Title: Saccharomyces cerevisiae Chromatin structure-remodeling complex protein RSC30 (RSC30) [P38781]

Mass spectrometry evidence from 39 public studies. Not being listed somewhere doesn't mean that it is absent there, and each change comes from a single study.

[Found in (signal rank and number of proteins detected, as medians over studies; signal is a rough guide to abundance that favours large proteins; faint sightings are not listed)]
cultured cells — rank 2500 of 3800 (31 studies, middle half 2000 to 2600)

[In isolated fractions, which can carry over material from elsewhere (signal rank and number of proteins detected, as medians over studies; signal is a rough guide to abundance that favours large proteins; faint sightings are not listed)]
cultured cells, chromatin — rank 170 of 4300 (2 studies, 80 to 250)
cultured cells, nucleus — rank 760 of 3400 (1 study)

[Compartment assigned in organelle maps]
nucleus — yeast cells

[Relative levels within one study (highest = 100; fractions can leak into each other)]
fractions of cultured cells: carbonate-washed membranes 100, crude membranes 59, whole 56, ER membranes, Rtn1 immunoisolation 41
fractions of cultured cells: 3,000 g pellet 100, 1,000 g pellet 89, 6,000 g pellet 68, 24,000 g pellet 66, down to cytosol 15

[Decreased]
nitrogen limitation (C/N 50) vs carbon limitation, in Saccharomyces cerevisiae chemostat cultures at dilution rate 0.2 per hour: 1.6-fold (n=2)
Zeocin vs untreated, in wild-type cells, in chromatin fraction of alpha-factor G1-arrested Saccharomyces cerevisiae cells: 2.9-fold (n=3)
spe1 deletion vs wild type, both under 6 h nitrogen starvation, in Saccharomyces cerevisiae BY4741 yeast cells: 1.7-fold (n=4)
ethanol vs glucose as carbon source, wild type, in Saccharomyces cerevisiae cells: 1.6-fold (n=4)

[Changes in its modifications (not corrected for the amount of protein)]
S135 phosphorylation (P38781): rim15 deletion vs wild type, both treated with rapamycin for 1 h, in Saccharomyces cerevisiae cells grown in synthetic dextrose complete medium: 2.9-fold lower (n=3)
S135 phosphorylation (P38781): 8 days of starvation vs exponential growth, both untreated, in Saccharomyces cerevisiae cells grown in SD medium: 5.6-fold lower (n=3)
S135 phosphorylation (P38781): heat shock vs exponential growth, both untreated, in Saccharomyces cerevisiae cells grown in SD medium: 12-fold lower (n=3)
S135 phosphorylation (P38781): starvation vs exponential growth, in Saccharomyces cerevisiae BY4741 cells: 5-fold higher (n=2)
S152 phosphorylation (P38781): 8 days of starvation vs exponential growth, both untreated, in Saccharomyces cerevisiae cells grown in SD medium: 1.8-fold lower (n=3)
S152 phosphorylation (P38781): nitrogen starvation vs exponential growth, wild type, in Saccharomyces cerevisiae wild-type cells grown in synthetic dextrose complete medium: 1.6-fold higher (n=6)
S152 phosphorylation (P38781): starvation vs exponential growth, in Saccharomyces cerevisiae BY4741 cells: 2.5-fold higher (n=2)